## Universal stress protein YxiE (yxiE), Bacillus subtilis

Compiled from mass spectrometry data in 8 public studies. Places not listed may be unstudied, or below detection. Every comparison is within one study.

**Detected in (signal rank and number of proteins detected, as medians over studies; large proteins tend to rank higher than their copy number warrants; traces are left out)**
- cultured cells  rank 430 of 1700 (4 studies, 300 to 1200)
- pellicle biofilm  rank 540 of 2500 (1 study)
- spores and germinating cells  rank 520 of 1500 (1 study)
- spores  rank 1100 of 1800 (1 study)

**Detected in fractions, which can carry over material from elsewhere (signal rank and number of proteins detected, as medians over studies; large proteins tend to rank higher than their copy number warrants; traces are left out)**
- cultured cells, soluble fraction  rank 420 of 1700 (1 study)

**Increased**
- 3% ethanol (60 min) vs untreated [Bacillus subtilis PY79 wild-type cells]: 110× (n=3)
- 3% ethanol (60 min) vs untreated, in stressosome deletion strain [Bacillus subtilis PY79 cells with clean deletion of rsbRA-rsbS and all other stressosome components]: 41× (n=3)
- 3% ethanol (60 min) vs untreated, in rsbRA/rsbS stop-codon strain [Bacillus subtilis PY79 cells with stop codons in rsbRA and rsbS and deletion of other stressosome components]: 19× (n=3)
- stressosome component deletion vs wild type, untreated [Bacillus subtilis PY79 cells with clean deletion of rsbRA-rsbS and all other stressosome components vs Bacillus subtilis PY79 wild-type cells]: 3.3× (n=3)
- rsbRA and rsbS stop codons with other stressosome component deletions vs wild type, untreated [Bacillus subtilis PY79 cells with stop codons in rsbRA and rsbS and deletion of other stressosome components vs Bacillus subtilis PY79 wild-type cells]: 3.4× (n=3)
- 60 min at 54 °C vs before heat shock, wild type [Bacillus subtilis cultures grown in LB medium at 37 °C]: 2.4× (n=3)
- 60 min at 54 °C vs before heat shock, ymcA deletion [Bacillus subtilis cultures grown in LB medium at 37 °C]: 2.1× (n=3)
- ymcA deletion vs wild type, before heat shock [Bacillus subtilis cultures grown in LB medium at 37 °C]: 3.7× (n=3)
- ymcA deletion vs wild type, 60 min after shift to 54 °C [Bacillus subtilis cultures grown in LB medium at 37 °C]: 3.1× (n=3)
- transition phase vs late exponential phase, wild type [Bacillus subtilis 168 cells grown in LB]: 9.8× (n=4)
- transition phase vs late exponential phase, ymcA deletion [Bacillus subtilis 168 cells grown in LB]: 4.3× (n=4)
- transition phase vs late exponential phase, (p)ppGpp0 mutant [Bacillus subtilis 168 cells grown in LB]: 6.5× (n=4)
- transition phase vs late exponential phase, (p)ppGpp0 ymcA double mutant [Bacillus subtilis 168 cells grown in LB]: 14× (n=4)
- ymcA deletion vs wild type, late exponential phase [Bacillus subtilis 168 cells grown in LB]: 2.8× (n=4)
- 20 h vs 8 h of biofilm growth [pellicle biofilm of Bacillus subtilis NCIB 3610]: 1.5× (n=3)
- 32 h vs 8 h of biofilm growth [pellicle biofilm of Bacillus subtilis NCIB 3610]: 3× (n=3)

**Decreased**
- ymcA deletion vs (p)ppGpp0 parent, late exponential phase [Bacillus subtilis 168 cells grown in LB]: 1.7× (n=4)